IGKC Immunoglobulin kappa constant in Canis lupus

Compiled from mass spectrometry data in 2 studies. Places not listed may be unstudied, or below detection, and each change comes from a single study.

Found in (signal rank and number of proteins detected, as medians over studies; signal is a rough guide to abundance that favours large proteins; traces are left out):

  cerebrospinal fluid | rank 120 of 1000 (1 study)

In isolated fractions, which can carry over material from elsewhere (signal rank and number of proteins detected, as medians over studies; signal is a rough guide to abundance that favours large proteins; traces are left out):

  cecum, mucus | rank 24 of 2700 (1 study)
  proximal colon, mucus | rank 30 of 3200 (1 study)
  distal colon, mucus | rank 65 of 3600 (1 study)
  cerebrospinal fluid, SEC fraction 5 | rank 110 of 1200 (1 study)
  cerebrospinal fluid, SEC fraction 4 | rank 130 of 1100 (1 study)
  cerebrospinal fluid, depleted of abundant proteins | rank 160 of 1100 (1 study)
  ileum, mucus | rank 360 of 3100 (1 study)
  duodenum, mucus | rank 430 of 3300 (1 study)

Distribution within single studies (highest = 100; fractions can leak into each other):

  fractions of cerebrospinal fluid: SEC fraction 5 100, whole 77, depleted of abundant proteins 61, SEC fraction 4 57, down to extracellular vesicles 9

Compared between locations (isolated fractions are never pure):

  pooled cerebrospinal fluid from dogs | SEC fraction 3 (EV-enriched) vs intact CSF | 12× lower (n=3)
  pooled cerebrospinal fluid from dogs | SEC fraction 3 vs SEC fraction 4 | 7.5× lower (n=3)
  pooled cerebrospinal fluid from dogs | SEC fraction 3 vs SEC fraction 5 | 14× lower (n=3)
  gastrointestinal mucus from dogs | proximal colon vs jejunum | 93× higher (n=2)